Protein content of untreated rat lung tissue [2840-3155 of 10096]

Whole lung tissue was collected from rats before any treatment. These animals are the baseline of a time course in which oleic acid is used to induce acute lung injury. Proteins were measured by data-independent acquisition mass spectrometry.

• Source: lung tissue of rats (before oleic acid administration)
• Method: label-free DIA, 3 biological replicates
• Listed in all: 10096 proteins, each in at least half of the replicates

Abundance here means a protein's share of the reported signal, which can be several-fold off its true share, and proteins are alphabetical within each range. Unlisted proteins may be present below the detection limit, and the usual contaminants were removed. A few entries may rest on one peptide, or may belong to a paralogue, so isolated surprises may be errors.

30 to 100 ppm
gene	description
Abcc1	Multidrug resistance-associated protein 1
Abcf3	ATP-binding cassette sub-family F member 3
Abraxas2	Abraxas 2, BRISC complex subunit
Adss1	Adenylosuccinate synthetase isozyme 1
Aebp1	Adipocyte enhancer-binding protein 1
Ag2	Uncharacterized protein C11orf96 homolog
Aldoc	Fructose-bisphosphate aldolase C
Anks1a	Ankyrin repeat and sterile alpha motif domain containing 1A
Ap1g2	AP-1 complex subunit gamma
Aqp5	Aquaporin-5
Arfgap2	ADP-ribosylation factor GTPase-activating protein 2
Arhgap31	Rho GTPase activating protein 31
Arhgef15	Rho guanine nucleotide exchange factor 15
Arid1a	AT-rich interaction domain 1A
As3mt	Arsenite methyltransferase
Baiap2	BAR/IMD domain-containing adapter protein 2
Bdh2	Dehydrogenase/reductase SDR family member 6
C4bpa	C4b-binding protein alpha chain
C5	Complement C5
Casp8	Caspase-8
Casz1	Castor zinc finger 1
Cc2d1b	Coiled-coil and C2 domain-containing protein 1B
Ccdc25	Coiled-coil domain-containing protein 25
Cdh13	Cadherin 13
Cggbp1	CGG triplet repeat binding protein 1
Chmp3	Charged multivesicular body protein 3
Ckmt1	Creatine kinase U-type, mitochondrial
Cnp	2',3'-cyclic-nucleotide 3'-phosphodiesterase
Commd4	COMM domain containing 4
Coq10b	Coenzyme Q-binding protein COQ10 homolog B, mitochondrial
Csnk2a2	Casein kinase 2 alpha 2
Cstf2	Cleavage stimulation factor subunit 2
Cyp2d4	Cytochrome P450 2D4
Ddx24	ATP-dependent RNA helicase
Deptor	DEP domain containing MTOR-interacting protein
Dhtkd1	2-oxoadipate dehydrogenase complex component E1
Dis3	DIS3 homolog, exosome endoribonuclease and 3'-5' exoribonuclease
Dnah5	Dynein axonemal heavy chain 5
Dnajc1	DnaJ heat shock protein family (Hsp40) member C1
Dnajc10	DnaJ homolog subfamily C member 10
Dnajc7	DnaJ heat shock protein family (Hsp40) member C7
Dpf2	Double PHD fingers 2
Dram2	DNA damage-regulated autophagy modulator protein 2
Dtna	Dystrobrevin
ENSRNOG00000067246	RRM domain-containing protein
Fadd	FAS-associated death domain protein
Fam171a1	Family with sequence similarity 171, member A1
Flrt3	Leucine-rich repeat transmembrane protein FLRT3
Gfod1	Glucose-fructose oxidoreductase domain containing 1
Ggps1	Geranylgeranyl pyrophosphate synthase
Gpx2	Glutathione peroxidase 2
Gtf2a1	Transcription initiation factor IIA subunit 1
Hebp2	Heme binding protein 2
Huwe1	E3 ubiquitin-protein ligase HUWE1
Isoc1	Isochorismatase domain-containing protein 1
Lamtor5	Ragulator complex protein LAMTOR5
Lbh	Protein LBH
Lrch4	Leucine rich repeats and calponin homology domain containing 4
Lsm8	U6 snRNA-associated Sm-like protein LSm8
Mafg	Transcription factor MafG
Map1lc3a	Microtubule-associated protein 1 light chain 3 alpha
Mfap5	Microfibril associated protein 5
Mtrex	Mtr4 exosome RNA helicase
Ndrg1	Protein NDRG1
Nova2	NOVA alternative splicing regulator 2
Nsun2	tRNA (cytosine(34)-C(5))-methyltransferase
Nub1	Negative regulator of ubiquitin-like proteins 1
Nudt9	ADP-ribose pyrophosphatase, mitochondrial
Nup210	Nuclear pore membrane glycoprotein 210
Ociad1	OCIA domain-containing protein 1
Osbpl1a	Oxysterol-binding protein-related protein 1
Osbpl8	Oxysterol-binding protein
P4ha2	procollagen-proline 4-dioxygenase
Pak4	non-specific serine/threonine protein kinase
Polr2e	DNA-directed RNA polymerases I, II, and III subunit RPABC1
Ppie	Peptidyl-prolyl cis-trans isomerase E
Prkd2	Serine/threonine-protein kinase D2
Rab3gap1	Rab3 GTPase-activating protein catalytic subunit
Rab4a	Ras-related protein Rab-4A
Rabep2	Rab GTPase-binding effector protein 2
Rftn1	Raftlin lipid raft linker 1
Rmdn1	Regulator of microtubule dynamics protein 1
Samd9l1	Sterile alpha motif domain containing 9-like
Sde2	UBL fusion protein SDE2
Sdhc	Succinate dehydrogenase cytochrome b560 subunit, mitochondrial
Sec63	SEC63 homolog, protein translocation regulator
Septin5	Septin-5
Spint1	Serine peptidase inhibitor, Kunitz type 1
Spns1	Protein spinster homolog 1
Spta1	Spectrin, alpha, erythrocytic 1
Stk11ip	Serine/threonine-protein kinase 11-interacting protein
Tcn2	Transcobalamin-2
Timm23	Mitochondrial import inner membrane translocase subunit Tim23
Tmem33	Transmembrane protein 33
Tmx1	Thioredoxin-related transmembrane protein 1
Tnxb	Tenascin-X
U2surp	U2 snRNP-associated SURP domain containing
Uba6	Ubiquitin-like modifier activating enzyme 6
Vac14	Protein VAC14 homolog
Vps16	Vacuolar protein sorting-associated protein 16 homolog
Wdr45	WD repeat domain phosphoinositide-interacting protein 4
Wdr48	WD repeat-containing protein 48

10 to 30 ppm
symbol	protein name
Abcf1	ATP-binding cassette sub-family F member 1
Ablim1	Actin-binding LIM protein 1
Acad11	Acyl-CoA dehydrogenase family member 11
Acyp2	Acylphosphatase-2
Adam17	Disintegrin and metalloproteinase domain-containing protein 17
Afap1l2	Actin filament associated protein 1-like 2
Agap1	ArfGAP with GTPase domain, ankyrin repeat and PH domain 1
Aida	Axin interactor, dorsalization associated
Anapc7	Anaphase promoting complex subunit 7
Ankrd44	Ankyrin repeat domain 44
Arfgap1	ADP-ribosylation factor GTPase-activating protein 1
Arhgap23	Rho GTPase activating protein 23
Arhgap5	Rho GTPase activating protein 5
Arhgef18	Rho/Rac guanine nucleotide exchange factor 18
Arhgef6	Rho guanine nucleotide exchange factor 6
Armc8	Armadillo repeat-containing protein 8
Asrgl1	Isoaspartyl peptidase/L-asparaginase
Atg16l1	Autophagy related 16-like 1
Atp2a3	Sarcoplasmic/endoplasmic reticulum calcium ATPase 3
Atp2b2	Plasma membrane calcium-transporting ATPase 2
Atp6v0c	V-type proton ATPase 16 kDa proteolipid subunit c
Aup1	Lipid droplet-regulating VLDL assembly factor AUP1
Bag3	BAG cochaperone 3
Borcs5	BLOC-1-related complex subunit 5
Ca5b	Carbonic anhydrase 5B, mitochondrial
Cacna2d1	Voltage-dependent calcium channel subunit alpha-2/delta-1
Camk1	Calcium/calmodulin-dependent protein kinase type 1
Car13	Carbonic anhydrase
Carm1	Histone-arginine methyltransferase CARM1
Carmil1	Capping protein regulator and myosin 1 linker 1
Cask	Peripheral plasma membrane protein CASK
Ccdc22	Coiled-coil domain-containing protein 22
Cd177	CD177 molecule
Cd47	Leukocyte surface antigen CD47
Cdc16	Cell division cycle 16
Cdc23	Cell division cycle 23
Cdc42ep4	CDC42 effector protein 4
Cep104	Centrosomal protein of 104 kDa
Clic2	Chloride intracellular channel protein 2
Cog2	Conserved oligomeric Golgi complex subunit 2
Col18a1	Collagen type XVIII alpha 1 chain
Commd3	COMM domain-containing protein 3
Coro2b	Coronin
Cpb2	Carboxypeptidase B2
Cplx2	Complexin-2
Crlf3	Cytokine receptor-like factor 3
Ctbp1	C-terminal-binding protein 1
Ctbs	Di-N-acetylchitobiase
Ctps1	CTP synthase
Cutc	Copper homeostasis protein cutC homolog
Cyp2s1	Cytochrome P450
Dap	Death-associated protein 1
Dcakd	Dephospho-CoA kinase domain-containing protein
Dhrs11	Dehydrogenase/reductase 11
Dkc1	H/ACA ribonucleoprotein complex subunit DKC1
Dlc1	Rho GTPase-activating protein 7
Dnajb1	DnaJ heat shock protein family (Hsp40) member B1
Dock8	Dedicator of cytokinesis 8
Dpp9	dipeptidyl-peptidase IV
Dpt	Dermatopontin
Efr3a	EFR3 homolog A
Eif2ak2	Interferon-induced, double-stranded RNA-activated protein kinase
Emc3	ER membrane protein complex subunit 3
Eppk1	Epiplakin 1
Exoc1	Exocyst complex component 1
Exosc6	Exosome component 6
Fam136a	Protein FAM136A
Fat1	FAT atypical cadherin 1
Fbxo30	F-box only protein 30
Fgd5	FYVE, RhoGEF and PH domain containing 5
Fkbp11	peptidylprolyl isomerase
Galns	N-acetylgalactosamine-6-sulfatase
Gbf1	Golgi brefeldin A resistant guanine nucleotide exchange factor 1
Ggcx	Vitamin K-dependent gamma-carboxylase
Glul	Glutamine synthetase
Gnpat	Dihydroxyacetone phosphate acyltransferase
Golgb1	Golgin B1
Golph3	Golgi phosphoprotein 3
Golt1b	Golgi transport 1B
Gpam	Glycerol-3-phosphate acyltransferase 1, mitochondrial
Grb10	Growth factor receptor-bound protein 10
Gsk3a	Glycogen synthase kinase-3 alpha
Gucy1a2	Guanylate cyclase soluble subunit alpha-2
Gxylt1	Glucoside xylosyltransferase 1
Hmgcs2	Hydroxymethylglutaryl-CoA synthase, mitochondrial
Hspb6	Heat shock protein beta-6
Hspb8	Heat shock protein beta-8
Igtp	Interferon gamma induced GTPase
Inpp4a	Inositol polyphosphate-4-phosphatase type I A
Lamtor3	Ragulator complex protein LAMTOR3
Lamtor4	Ragulator complex protein LAMTOR4
Lifr	Leukemia inhibitory factor receptor
Lrg1	Leucine-rich alpha-2-glycoprotein 1
Lrp2	Low-density lipoprotein receptor-related protein 2
Lss	Lanosterol synthase
Mab21l4	Mab-21 like 4
Macroh2a1	Core histone macro-H2A.1
Mad2l1	Mitotic arrest deficient 2 like 1
Maged1	Melanoma-associated antigen D1
Mbp	Myelin basic protein
Memo1	Protein MEMO1
Mettl16	U6 small nuclear RNA (adenine-(43)-N(6))-methyltransferase
Mmrn2	Multimerin 2
Mms19	MMS19 nucleotide excision repair protein
Mpi	Mannose-6-phosphate isomerase
Mrfap1	MORF4 family-associated protein 1
Mrpl21	Large ribosomal subunit protein bL21m
Mthfd1l	formate--tetrahydrofolate ligase
Mtmr9	Myotubularin related protein 9
Mtx1	Metaxin-1
Mug2	Murinoglobulin-2
Mxra8	Matrix remodeling-associated protein 8
Myd88	Myeloid differentiation primary response protein MyD88
Ncor2	Nuclear receptor co-repressor 2
Ndrg3	Protein NDRG3
Ndufb7	NADH dehydrogenase [ubiquinone] 1 beta subcomplex subunit 7
Ndufb8	NADH dehydrogenase [ubiquinone] 1 beta subcomplex subunit 8, mitochondrial
Nid2	Nidogen-2
Nipsnap1	Nipsnap homolog 1
Nmi	N-myc (and STAT) interactor
Nr3c1	Glucocorticoid receptor
Nrp1	Neuropilin-1
Nudt16	U8 snoRNA-decapping enzyme
Nup107	Nuclear pore complex protein Nup107
Nup85	Nuclear pore complex protein Nup85
Opa1	Dynamin-like GTPase OPA1, mitochondrial
Osbpl5	Oxysterol-binding protein
Otud6b	ubiquitinyl hydrolase 1
Pabpc4	Polyadenylate-binding protein
Pcnp	PEST proteolytic signal-containing nuclear protein
Pcolce	Procollagen C-endopeptidase enhancer 1
Pde4d	3',5'-cyclic-AMP phosphodiesterase 4D
Pde6d	Retinal rod rhodopsin-sensitive cGMP 3',5'-cyclic phosphodiesterase subunit delta
Pdia5	Protein disulfide-isomerase A5
Pdp1	[Pyruvate dehydrogenase [acetyl-transferring]]-phosphatase 1, mitochondrial
Pds5a	Sister chromatid cohesion protein PDS5 homolog A
Pfn2	Profilin-2
Pid1	Phosphotyrosine interaction domain containing 1
Pip4p1	Type 1 phosphatidylinositol 4,5-bisphosphate 4-phosphatase
Pithd1	PITH domain containing 1
Plbd2	Putative phospholipase B-like 2
Pld3	5'-3' exonuclease PLD3
Plin2	Perilipin
Plxna1	Plexin A1
Pnn	Pinin
Pofut2	GDP-fucose protein O-fucosyltransferase 2
Ppm1a	Protein phosphatase 1A
Ppp3cc	Serine/threonine-protein phosphatase
Ppp5c	Serine/threonine-protein phosphatase 5
Prkag1	5'-AMP-activated protein kinase subunit gamma-1
Prkca	Protein kinase C alpha type
Prune1	Exopolyphosphatase PRUNE1
Ptcd3	Small ribosomal subunit protein mS39
Ptpn23	Tyrosine-protein phosphatase non-receptor type 23
Q63010	Liver carboxylesterase B-1
Ramp2	Receptor activity-modifying protein 2
Rarres2	Retinoic acid receptor responder protein 2
Rdh13	Retinol dehydrogenase 13
Retsat	All-trans-retinol 13,14-reductase
Rgs10	Regulator of G-protein signaling 10
Ring1	E3 ubiquitin-protein ligase RING1
Rmdn3	Regulator of microtubule dynamics protein 3
Rp2	Protein XRP2
Rps6ka4	Ribosomal protein S6 kinase
Rufy1	RUN and FYVE domain containing 1
Sardh	Sarcosine dehydrogenase, mitochondrial
Sdf2	Stromal cell derived factor 2
Sephs2	selenide, water dikinase
Sf3b4	Splicing factor 3B subunit 4
Sf3b6	Splicing factor 3B, subunit 6
Sfr1	Swi5-dependent recombination DNA repair protein 1 homolog
Slc1a5	Neutral amino acid transporter B(0)
Slc27a1	Long-chain fatty acid transport protein 1
Smad4	Mothers against decapentaplegic homolog 4
Snw1	SNW domain-containing protein 1
Son	SON DNA and RNA binding protein
Sppl2a	Signal peptide peptidase-like 2A
Sptlc1	Serine palmitoyltransferase 1
St14	Suppressor of tumorigenicity 14 protein homolog
Stk38	Serine/threonine kinase 38
Stoml2	Stomatin-like protein 2, mitochondrial
Strn4	Striatin 4
Sub1	Activated RNA polymerase II transcriptional coactivator p15
Synj2bp	Synaptojanin-2-binding protein
Tbc1d15	TBC1 domain family, member 15
Tbc1d2b	TBC1 domain family, member 2B
Tkfc	Triokinase/FMN cyclase
Tle3	Transducin-like enhancer protein 3
Tlr3	Toll-like receptor 3
Tmcc2	Transmembrane and coiled-coil domain family 2
Tmem106b	Transmembrane protein 106B
Tmem87a	Transmembrane protein 87A
Tmem97	Sigma intracellular receptor 2
Tmod1	Tropomodulin-1
Tnfaip8	Tumor necrosis factor alpha-induced protein 8
Top1	DNA topoisomerase 1
Tpmt	Thiopurine S-methyltransferase
Tra2a	Transformer 2 alpha
Tradd	Tumor necrosis factor receptor type 1-associated DEATH domain protein
Trafd1	TRAF-type zinc finger domain-containing protein 1
Trak1	Trafficking kinesin protein 1
Tspan14	Tetraspanin
Ttc7b	Tetratricopeptide repeat domain 7B
Ube2e2	E2 ubiquitin-conjugating enzyme
Ube3a	Ubiquitin-protein ligase E3A
Usp6nl	USP6 N-terminal like
Vps18	Vacuolar protein sorting-associated protein 18 homolog
Vps39	VPS39 subunit of HOPS complex
Vti1b	Vesicle transport through interaction with t-SNAREs homolog 1B
Vwa8	von Willebrand factor A domain containing 8
Wdr18	WD repeat-containing protein 18
Wdr26	WD repeat-containing protein 26
Wdr77	Methylosome protein WDR77
Zc2hc1a	Zinc finger, C2HC-type containing 1A